**ADC2 (Arginine decarboxylase 2) in Arabidopsis thaliana**

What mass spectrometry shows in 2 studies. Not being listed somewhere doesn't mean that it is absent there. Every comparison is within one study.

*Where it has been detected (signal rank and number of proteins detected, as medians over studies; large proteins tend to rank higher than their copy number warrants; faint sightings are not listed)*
- leaf epidermis (Arabidopsis thaliana with Fusarium graminearum); rank 890 of 3600 (1 study)
- leaf epidermis; rank 1100 of 3700 (1 study)

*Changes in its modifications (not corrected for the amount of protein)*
- K132 ubiquitination (K-ε-GG) (O23141): dexamethasone (10 µM, 6 h, VND7 induction) vs mock, in VND7-VP16-GR line, in 10-day-old Arabidopsis thaliana seedlings: quantified only in VND7 mock (n=4)
- K378 ubiquitination (K-ε-GG) (O23141): dexamethasone (10 µM, 6 h, VND7 induction) vs mock, in VND7-VP16-GR line, in 10-day-old Arabidopsis thaliana seedlings: 3.1x lower (n=4)
- K88 ubiquitination (K-ε-GG) (O23141): dexamethasone (10 µM, 6 h, VND7 induction) vs mock, in VND7-VP16-GR line, in 10-day-old Arabidopsis thaliana seedlings: quantified only in VND7 mock (n=4)